Lsmem2 Leucine-rich single-pass membrane protein 2, Mus musculus [A0A571BE98]

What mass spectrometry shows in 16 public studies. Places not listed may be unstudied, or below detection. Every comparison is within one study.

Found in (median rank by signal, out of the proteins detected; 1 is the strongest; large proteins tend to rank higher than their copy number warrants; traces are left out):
cardiomyocytes — #1500 of 5500 (1 study)
quadriceps muscle — #1300 of 4000 (3 studies, 1000 to 1600)
right ventricle — #1800 of 4900 (1 study)
soleus muscle — #1900 of 5100 (2 studies, 1900 to 2000)
gastrocnemius muscle — #2000 of 4700 (2 studies, 1700 to 2200)
heart — #2200 of 4800 (9 studies, middle half 1600 to 2300)

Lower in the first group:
high-fat diet, L-NAME and chronic hypoxia vs standard chow diet, in right ventricle of adult mice: 2x (n=4)
chronic hypoxia added to high-fat diet and L-NAME vs high-fat diet and L-NAME alone, in right ventricle of adult mice: 1.6x (n=5)